Title: CELE_T01C8.2, PHB domain-containing protein in Caenorhabditis elegans

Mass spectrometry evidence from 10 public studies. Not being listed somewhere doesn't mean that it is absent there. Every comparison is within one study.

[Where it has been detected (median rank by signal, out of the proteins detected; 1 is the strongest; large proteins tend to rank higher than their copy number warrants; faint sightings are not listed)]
- whole organism	rank 1600 of 3700 (2 studies, 1400 to 1800)
- whole body	rank 2300 of 5100 (4 studies, 2100 to 3200)
- dauer larva	rank 1900 of 3100 (1 study)
- larva	rank 2000 of 3300 (1 study)
- whole animal	rank 3400 of 6000 (1 study)

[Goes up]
- whole adult C. elegans worms | daf-2(e1370) vs wild type, both at day 15 of adulthood | 3.2-fold (n=4)
- whole adult Caenorhabditis elegans worms fed E. coli HT115 | adult day 12 vs adult day 2, both control RNAi | 1.5-fold (n=5)

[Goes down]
- whole L1 larvae of Caenorhabditis elegans lin-52(n771) mutants | UV-B (60 mJ/cm2, 6 h) vs mock treatment | 1.5-fold (n=5)
- insoluble fraction of lysate from non-synchronized hsp-17 deletion Caenorhabditis elegans heated at 37 °C | added Hsp16.2 vs no added chaperone | 1.7-fold (n=4)
- insoluble fraction of lysate from non-synchronized hsp-17 deletion Caenorhabditis elegans heated at 37 °C | added Sip1 vs no added chaperone | 2.9-fold (n=4)